## PLPP7, Inactive phospholipid phosphatase 7 in Homo sapiens [Q8NBV4]

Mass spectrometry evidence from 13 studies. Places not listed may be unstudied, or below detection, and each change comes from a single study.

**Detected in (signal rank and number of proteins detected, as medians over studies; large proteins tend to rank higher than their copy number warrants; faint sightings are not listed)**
- heart  rank 2500 of 4300 (2 studies, 2300 to 2800)
- left ventricle  rank 3100 of 6200 (3 studies, 3000 to 3600)
- right atrium  rank 3400 of 5300 (1 study)
- interventricular septum  rank 3400 of 5400 (1 study)
- left atrium  rank 3500 of 5300 (1 study)

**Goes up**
- day 3 of neuronal differentiation vs undifferentiated iPSCs [human KOLF2.1J iPSCs differentiated into neurons in culture]: 3.4× (n=5)
- day 7 of neuronal differentiation vs undifferentiated iPSCs [human KOLF2.1J iPSCs differentiated into neurons in culture]: 4.1× (n=5)
- day 10 of neuronal differentiation vs undifferentiated iPSCs [human KOLF2.1J iPSCs differentiated into neurons in culture]: 4× (n=5)
- day 14 of neuronal differentiation vs undifferentiated iPSCs [human KOLF2.1J iPSCs differentiated into neurons in culture]: 4.3× (n=5); this study has 2 more such comparisons
- differentiation day 4 (96 h) vs proliferating myoblasts (day -1) [immortalized human KM155C25 skeletal muscle satellite cells]: 1.3× (n=3)
- differentiation for 10 days vs undifferentiated, wild type [human SH-SY5Y neuroblastoma cells]: quantified only in WT differentiated 10 (n=3)

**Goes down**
- adrenocortical tumour vs normal adrenal tissue [adrenal gland tissue from children]: 1.6× (n=32)
- 10 µM TBBPA vs DMSO (8 days) [in vitro differentiated human SGBS adipocytes]: quantified only in DMSO 8 days (n=4)
- 10 µM TBBPS vs DMSO (8 days) [in vitro differentiated human SGBS adipocytes]: 1.6× (n=4)
- 10 µM TCBPA vs DMSO (8 days) [in vitro differentiated human SGBS adipocytes]: 2.6× (n=4)

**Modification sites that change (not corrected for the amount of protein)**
- S43 phosphorylation (Q8NBV4): CRP-XL (10 µg/ml, 5 min) vs resting [washed blood platelets from healthy adult volunteers]: 2.1× higher (n=5)
- S62 phosphorylation (Q8NBV4): 10% serum (10 min) vs untreated [human ML-1 cells]: 2× lower (n=4)